Rattus norvegicus Fgl1 (Fibrinogen-like protein 1)

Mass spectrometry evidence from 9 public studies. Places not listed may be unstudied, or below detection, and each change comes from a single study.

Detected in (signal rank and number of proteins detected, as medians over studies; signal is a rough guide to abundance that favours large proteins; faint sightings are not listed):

urine [rank 1300 of 1900 (1 study)]
liver [rank 2300 of 3900 (6 studies, 850 to 3800)]

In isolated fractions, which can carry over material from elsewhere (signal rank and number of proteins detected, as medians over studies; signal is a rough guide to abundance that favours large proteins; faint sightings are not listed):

liver, microsomes [rank 1300 of 5400 (1 study)]

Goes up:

pregnancy (day 18 of gestation) vs non-pregnant — liver of adult female Wistar rats — quantified only in pregnant (n=7)

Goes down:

collagenase (24 h) vs untreated — precision-cut liver slices from adult Wistar rats cultured ex vivo — 2.8x (n=3)
collagenase plus benzonase (24 h) vs untreated — precision-cut liver slices from adult Wistar rats cultured ex vivo — 3x (n=3)